**Protein content of Mycobacterium tuberculosis H37Rv grown in Middlebrook 7H9 broth (untreated, 30 min control) (1 to 247 of 2475)**

Mycobacterium tuberculosis H37Rv was grown in Middlebrook 7H9 broth with oleic acid–albumin–dextrose–catalase to late exponential phase. Whole-cell lysates were separated by gel, digested in-gel with trypsin and analysed by label-free LC-MS/MS. These cells are the untreated control sampled alongside a 30-minute nitric oxide exposure.

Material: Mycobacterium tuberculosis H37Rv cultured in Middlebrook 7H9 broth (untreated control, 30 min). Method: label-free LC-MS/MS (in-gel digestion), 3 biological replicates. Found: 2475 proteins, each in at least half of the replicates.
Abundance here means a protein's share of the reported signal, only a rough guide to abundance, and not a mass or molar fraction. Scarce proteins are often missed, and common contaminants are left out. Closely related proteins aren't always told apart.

gene	description	share (%)
groEL2	Chaperonin GroEL 2	5
hspX	Alpha-crystallin	4.4
groES	Co-chaperonin GroES	2.4
acpM	Meromycolate extension acyl carrier protein	1.8
tuf	Elongation factor Tu	1.8
dnaK	Chaperone protein DnaK	1.7
atpD	ATP synthase subunit beta	1.3
desA2	Putative acyl-[acyl-carrier-protein] desaturase DesA2	1
Rv2623	Universal stress protein Rv2623	0.9
metE	5-methyltetrahydropteroyltriglutamate--homocysteine methyltransferase	0.81
groEL1	Chaperonin GroEL 1	0.76
etfA	Electron transfer flavoprotein subunit alpha	0.71
desA1	Putative acyl-[acyl-carrier-protein] desaturase DesA1	0.69
fadD32	Long-chain-fatty-acid--AMP ligase FadD32	0.65
atpA	ATP synthase subunit alpha	0.64
bfrB	Bacterioferritin BfrB	0.64
garA	Glycogen accumulation regulator GarA	0.63
glnA1	Glutamine synthetase	0.58
rplL	Large ribosomal subunit protein bL12	0.57
acg	Putative NAD(P)H nitroreductase acg	0.57
rpoA	DNA-directed RNA polymerase subunit alpha	0.56
lldD	Putative L-lactate dehydrogenase	0.55
gltA2	Citrate synthase 1	0.52
fabG4	3-oxoacyl-[acyl-carrier-protein] reductase [NADH]	0.5
mihF	Integration host factor	0.5
ahcY	Adenosylhomocysteinase	0.47
serA	D-3-phosphoglycerate dehydrogenase	0.45
hrp1	Hypoxic response protein 1	0.41
devR	DNA-binding transcriptional activator DevR/DosR	0.41
kasA	3-oxoacyl-[acyl-carrier-protein] synthase 1	0.39
cspA	Probable cold shock protein A	0.38
Rv3127	Uncharacterized protein Rv3127	0.38
Rv2159c	Alkyl hydroperoxide reductase Rv2159c	0.38
dlaT	Dihydrolipoyllysine-residue acetyltransferase component of pyruvate dehydrogenase complex	0.38
Rv2030c	Uncharacterized protein Rv2030c	0.37
Rv1636	Universal stress protein Rv1636	0.35
sseC1/sseC2	Uncharacterized protein Rv3118	0.34
moxR1	Chaperone MoxR1	0.33
fadB	Probable fatty oxidation protein FadB	0.33
ppiA	Peptidyl-prolyl cis-trans isomerase A	0.32
Rv0569	Uncharacterized protein Rv0569	0.32
katG	Catalase-peroxidase	0.32
rpsA	Small ribosomal subunit protein bS1	0.32
rpoC	DNA-directed RNA polymerase subunit beta'	0.31
mdh	Malate dehydrogenase	0.3
hbhA	Heparin-binding hemagglutinin	0.3
rpsD	Small ribosomal subunit protein uS4	0.3
Rv1738	Uncharacterized protein Rv1738	0.3
kasB	3-oxoacyl-[acyl-carrier-protein] synthase 2	0.29
Rv2005c	Universal stress protein Rv2005c	0.29
fadD31	Probable acyl-CoA ligase FadD31 (Acyl-CoA synthetase) (Acyl-CoA synthase)	0.29
crp	CRP-like cAMP-activated global transcriptional regulator	0.29
metK	S-adenosylmethionine synthase	0.27
fdxC	Probable ferredoxin FdxC	0.26
pks13	Polyketide synthase Pks13	0.26
wag31	Cell wall synthesis protein Wag31	0.26
pstS1	Phosphate-binding protein PstS 1	0.26
accA3	Biotin-dependent acyl-coenzyme A carboxylase alpha3 subunit	0.26
Rv2140c	UPF0098 protein Rv2140c	0.26
fhaA	FHA domain-containing protein FhaA	0.25
etfB	Electron transfer flavoprotein subunit beta	0.25
rpoB	DNA-directed RNA polymerase subunit beta	0.25
eno	Enolase	0.25
gap	Glyceraldehyde-3-phosphate dehydrogenase	0.25
rpsG	Small ribosomal subunit protein uS7	0.25
fas	Probable fatty acid synthase Fas (Fatty acid synthetase)	0.25
trxA	Thioredoxin	0.24
Rv0148	Putative short-chain type dehydrogenase/reductase Rv0148	0.24
Rv1211	Conserved protein	0.23
fadD2	Probable fatty-acid-CoA ligase FadD2 (Fatty-acid-CoA synthetase) (Fatty-acid-CoA synthase)	0.23
fadA	Putative acyltransferase Rv0859	0.23
sodB	Superoxide dismutase [Fe]	0.23
atpFH	ATP synthase subunit b-delta	0.22
tpx	Thiol peroxidase	0.22
hupB	DNA-binding protein HupB	0.22
sucC	Succinate--CoA ligase [ADP-forming] subunit beta	0.21
tsf	Elongation factor Ts	0.21
adk	Adenylate kinase	0.21
fadA2	Probable acetyl-CoA acyltransferase FadA2 (3-ketoacyl-CoA thiolase) (Beta-ketothiolase)	0.2
pnp	Polyribonucleotide nucleotidyltransferase	0.2
clpP2	ATP-dependent Clp protease proteolytic subunit 2	0.2
glcB	Malate synthase G	0.2
acn	Aconitate hydratase A	0.2
rplJ	Large ribosomal subunit protein uL10	0.2
Rv3131	Putative NAD(P)H nitroreductase Rv3131	0.2
Rv1488	Uncharacterized protein Rv1488	0.2
tgs1	Probable diacyglycerol O-acyltransferase tgs1	0.19
pckG	Phosphoenolpyruvate carboxykinase [GTP]	0.19
fadA3	Probable beta-ketoacyl CoA thiolase FadA3	0.19
rpsF	Small ribosomal subunit protein bS6	0.19
fadE25	Probable acyl-CoA dehydrogenase FadE25	0.19
pspA	PspA protein	0.19
cfp32	Putative glyoxylase CFP32	0.18
sucD	Succinate--CoA ligase [ADP-forming] subunit alpha	0.18
tig	Trigger factor	0.18
atpG	ATP synthase gamma chain	0.18
lpdC	Dihydrolipoyl dehydrogenase	0.18
frr	Ribosome-recycling factor	0.18
Rv2629	Uncharacterized protein Rv2629	0.18
clpC1	ATP-dependent Clp protease ATP-binding subunit ClpC1	0.18
fadE24	Probable acyl-CoA dehydrogenase FadE24	0.18
Rv3699	Conserved protein	0.17
rplF	Large ribosomal subunit protein uL6	0.17
fdxA	Ferredoxin	0.17
fba	Fructose-bisphosphate aldolase	0.17
Rv3269	Conserved protein	0.17
sseA	Putative thiosulfate sulfurtransferase SseA	0.17
TB18.5	Conserved protein TB18.5	0.17
cysA1	Putative thiosulfate sulfurtransferase	0.17
fadE23	Probable acyl-CoA dehydrogenase FadE23	0.17
Rv0088	Uncharacterized protein Rv0088	0.17
rpsC	Small ribosomal subunit protein uS3	0.17
Rv3716c	Nucleoid-associated protein Rv3716c	0.17
icd-2	Isocitrate dehydrogenase [NADP] 2	0.17
adhB	Alcohol dehydrogenase B	0.17
pdtaR	Transcriptional regulatory protein PdtaR	0.17
Rv0831c	Conserved protein	0.17
ilvC	Ketol-acid reductoisomerase (NADP(+))	0.16
fadD15	Long-chain-fatty-acid--CoA ligase FadD15	0.16
hadB	(3R)-hydroxyacyl-ACP dehydratase subunit HadB	0.16
Rv0580c	Conserved protein	0.16
Rv1996	Universal stress protein Rv1996	0.16
lsr2	Nucleoid-associated protein Lsr2	0.16
mtrA	DNA-binding response regulator MtrA	0.16
Rv2624c	Universal stress protein Rv2624c	0.16
rpsI	Small ribosomal subunit protein uS9	0.16
rplD	Large ribosomal subunit protein uL4	0.16
fumC	Fumarate hydratase class II	0.16
TB16.3	Conserved protein TB16.3	0.16
echA3	Probable enoyl-CoA hydratase EchA3 (Enoyl hydrase) (Unsaturated acyl-CoA hydratase) (Crotonase)	0.16
Rv2204c	Protein Rv2204c	0.16
Rv0248c	Probable succinate dehydrogenase [iron-sulfur subunit] (Succinic dehydrogenase)	0.16
eccA3	ESX-3 secretion system protein EccA3	0.15
rpsM	Small ribosomal subunit protein uS13	0.15
tal	Transaldolase	0.15
nusG	Transcription termination/antitermination protein NusG	0.15
fadE10	Probable acyl-CoA dehydrogenase FadE10	0.15
eccC3	ESX-3 secretion system protein EccC3	0.15
rplW	Large ribosomal subunit protein uL23	0.15
Rv2280	Uncharacterized FAD-linked oxidoreductase Rv2280	0.15
clpP1	ATP-dependent Clp protease proteolytic subunit 1	0.14
rpsE	Small ribosomal subunit protein uS5	0.14
htpG	Chaperone protein HtpG	0.14
fusA	Elongation factor G	0.14
Rv2721c	Possible conserved transmembrane alanine and glycine rich protein	0.14
echA6	Probable enoyl-CoA hydratase EchA6	0.14
pknD	Serine/threonine-protein kinase PknD	0.14
Rv3224	Possible iron-regulated short-chain dehydrogenase/reductase	0.14
pgk	Phosphoglycerate kinase	0.14
ssb	Single-stranded DNA-binding protein	0.14
rpsJ	Small ribosomal subunit protein uS10	0.14
rplU	Large ribosomal subunit protein bL21	0.13
Rv3678c	Conserved protein	0.13
rpsH	Small ribosomal subunit protein uS8	0.13
Rv0079	Dormancy associated translation inhibitor	0.13
umaA	S-adenosylmethionine-dependent methyltransferase UmaA	0.13
glyA1	Serine hydroxymethyltransferase 1	0.13
rpsB	Small ribosomal subunit protein uS2	0.13
ahpC	Alkyl hydroperoxide reductase C	0.13
grpE	Protein GrpE	0.13
Rv3747	Conserved protein	0.13
rplA	Large ribosomal subunit protein uL1	0.13
rplE	Large ribosomal subunit protein uL5	0.13
accD5	Biotin-dependent acetyl-/propionyl-coenzyme A carboxylase beta5 subunit	0.13
Rv2971	Aldo-keto reductase Rv2971	0.12
TB9.4	Conserved protein TB9.4	0.12
Rv2699c	dUTPase	0.12
clpB	Chaperone protein ClpB	0.12
espR	Nucleoid-associated protein EspR	0.12
Rv2557	Uncharacterized protein Rv2557	0.12
lprG	Lipoarabinomannan carrier protein LprG	0.12
lpqE	Putative lipoprotein LpqE	0.12
rho	Transcription termination factor Rho	0.12
rplC	Large ribosomal subunit protein uL3	0.12
rplI	Large ribosomal subunit protein bL9	0.12
ettA	Energy-dependent translational throttle protein EttA	0.11
rplY	Large ribosomal subunit protein bL25	0.11
gyrA	DNA gyrase subunit A	0.11
Rv3720	Probable fatty acid methyltransferase Rv3720	0.11
mhuD	Heme oxygenase (mycobilin-producing)	0.11
Rv1919c	Conserved protein	0.11
mpt63	Immunogenic protein MPT63	0.11
rpsP	Small ribosomal subunit protein bS16	0.11
pepA	Probable cytosol aminopeptidase	0.11
Rv2632c	Uncharacterized protein Rv2632c	0.11
trpC	Indole-3-glycerol phosphate synthase	0.11
Rv0036c	Uncharacterized protein Rv0036c	0.11
echA21	Possible enoyl-CoA hydratase EchA21 (Enoyl hydrase) (Unsaturated acyl-CoA hydratase) (Crotonase)	0.11
mmaA2	Cyclopropane mycolic acid synthase MmaA2	0.11
gdh	NAD-specific glutamate dehydrogenase	0.11
Rv0147	Aldehyde dehydrogenase	0.11
qcrA	Cytochrome bc1 complex Rieske iron-sulfur subunit	0.1
pyk	Pyruvate kinase	0.1
dapD	2,3,4,5-tetrahydropyridine-2,6-dicarboxylate N-succinyltransferase	0.1
korA	2-oxoglutarate oxidoreductase subunit KorA	0.1
mas	Probable multifunctional mycocerosic acid synthase membrane-associated Mas	0.1
msl3	Mycolipanoate synthase	0.1
esxB	ESAT-6-like protein EsxB	0.1
fbpA	Diacylglycerol acyltransferase/mycolyltransferase Ag85A	0.1
dhmA1	Haloalkane dehalogenase 1	0.1
Rv2969c	Possible conserved membrane or secreted protein	0.1
kgd	Multifunctional 2-oxoglutarate metabolism enzyme	0.099
pntAa	NAD(P) transhydrogenase subunit alpha part 1	0.099
tkt	Transketolase	0.098
ideR	Iron-dependent repressor IdeR	0.098
ctaC	Cytochrome c oxidase subunit 2	0.098
fadE4	Probable acyl-CoA dehydrogenase FadE4	0.097
Rv2298	Uncharacterized oxidoreductase Rv2298	0.097
greA	Transcription elongation factor GreA	0.095
mkl	Probable ribonucleotide transport ATP-binding protein mkl	0.095
adhC	NADP-dependent alcohol dehydrogenase C	0.095
secE2	Calcium dodecin	0.095
eccB3	ESX-3 secretion system ATPase EccB3	0.094
rpsS	Small ribosomal subunit protein uS19	0.094
asd	Aspartate-semialdehyde dehydrogenase	0.094
aceE	Pyruvate dehydrogenase E1 component	0.093
Rv2627c	Uncharacterized protein Rv2627c	0.093
fadB2	3-hydroxybutyryl-CoA dehydrogenase	0.092
Rv1543	Uncharacterized oxidoreductase Rv1543	0.091
Rv1771	L-gulono-1,4-lactone dehydrogenase	0.091
inhA	Enoyl-[acyl-carrier-protein] reductase [NADH]	0.091
fbpB	Diacylglycerol acyltransferase/mycolyltransferase Ag85B	0.09
guaB1	GMP reductase	0.089
devS	Oxygen sensor histidine kinase response regulator DevS/DosS	0.089
ispG	4-hydroxy-3-methylbut-2-en-1-yl diphosphate synthase (flavodoxin)	0.088
ndkA	Nucleoside diphosphate kinase	0.088
rpsO	Small ribosomal subunit protein uS15	0.088
Rv1871c	Conserved protein	0.088
fadD28	Long-chain-fatty-acid--AMP ligase FadD28	0.088
rplP	Large ribosomal subunit protein uL16	0.087
ddn	Deazaflavin-dependent nitroreductase	0.087
phoP	Possible two component system response transcriptional positive regulator PhoP	0.086
gyrB	DNA gyrase subunit B	0.086
htdY	3-hydroxyacyl-thioester dehydratase Y	0.085
pks2	Phthioceranic/hydroxyphthioceranic acid synthase	0.085
prs	Ribose-phosphate pyrophosphokinase	0.085
rplK	Large ribosomal subunit protein uL11	0.085
Rv1558	F420H(2)-dependent quinone reductase Rv1558	0.085
Rv2468c	Uncharacterized protein Rv2468c	0.084
Rv3722c	Aspartate aminotransferase	0.083
Rv0730	GCN5-related N-acetyltransferase	0.083
glgP	Glycogen phosphorylase	0.083
rpsQ	Small ribosomal subunit protein uS17	0.083
sir	Sulfite reductase [ferredoxin]	0.082
aroG	Phospho-2-dehydro-3-deoxyheptonate aldolase AroG	0.082
Rv2061c	Conserved protein	0.081
moaB2	MoaB/Mog domain-containing protein	0.08

The chaperonins GroEL2 and GroES, DnaK and elongation factor Tu rank near the top, together with the meromycolate acyl carrier protein AcpM and the desaturases DesA1 and DesA2 of mycolic acid synthesis. The alpha-crystallin HspX, Hrp1 and the universal stress proteins Rv2623 and Rv2005c are members of the DosR dormancy regulon and are prominent even without added nitric oxide, as is often seen in dense late-exponential cultures. Values are each protein's share of the total protein signal, not absolute amounts.